## CDA1, Cytidine deaminase 1, Arabidopsis thaliana

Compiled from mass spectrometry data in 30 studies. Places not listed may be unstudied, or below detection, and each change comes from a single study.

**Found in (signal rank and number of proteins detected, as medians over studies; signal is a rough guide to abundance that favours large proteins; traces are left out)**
root [no. 1100 of 5700 (6 studies, 420 to 1700)]
whole plant [no. 1300 of 4900 (3 studies, 1200 to 5200)]
seedling [no. 1500 of 4800 (12 studies, middle half 1300 to 2100)]
shoot [no. 1900 of 5000 (2 studies, 1800 to 2100)]
seed [no. 2500 of 7800 (1 study)]
leaf [no. 1800 of 3800 (2 studies, 1800 to 1900)]
dry seed [no. 1700 of 2800 (1 study)]
cell suspension culture [no. 2800 of 4800 (1 study)]

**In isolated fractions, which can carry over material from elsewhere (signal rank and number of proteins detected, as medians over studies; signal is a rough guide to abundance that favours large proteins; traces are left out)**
hypocotyl, cytosol [no. 460 of 2900 (1 study)]
seed, polysomes [no. 1600 of 5300 (1 study)]

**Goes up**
combined high light and chilling stress (72 h) vs control conditions, in Col-0 [rosette leaves of Arabidopsis thaliana Col-0 plants]: quantified only in Col-0 stress (n=3)
bpg2 mutant with heterozygous uS10c deletion vs wild type [3-day-old Arabidopsis thaliana seedlings]: 1.7-fold (n=3)
var1-1 mutant vs wild type, under cold stress at 12 °C [whole Arabidopsis thaliana plants]: 3.8-fold (n=3)
nitrogen starvation vs control with nitrogen [Arabidopsis thaliana Col-0 plants]: 1.7-fold (n=4)
nitrogen starvation vs control with nitrogen, in atg5 knockout [Arabidopsis thaliana plants]: 2.8-fold (n=4)
nitrogen starvation vs control with nitrogen, in atg7 knockout [Arabidopsis thaliana plants]: 2.6-fold (n=4)
nitrogen starvation vs control with nitrogen, in atg8 nine-gene mutant [Arabidopsis thaliana plants]: 2-fold (n=4)

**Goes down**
48 h white light vs 0 h (etiolated) [whole seedlings of Arabidopsis thaliana Col-0 grown 3 days in the dark]: 1.7-fold (n=3)
72 h white light vs 0 h (etiolated) [whole seedlings of Arabidopsis thaliana Col-0 grown 3 days in the dark]: 4.3-fold (n=3)
96 h white light vs 0 h (etiolated) [whole seedlings of Arabidopsis thaliana Col-0 grown 3 days in the dark]: 5.1-fold (n=3)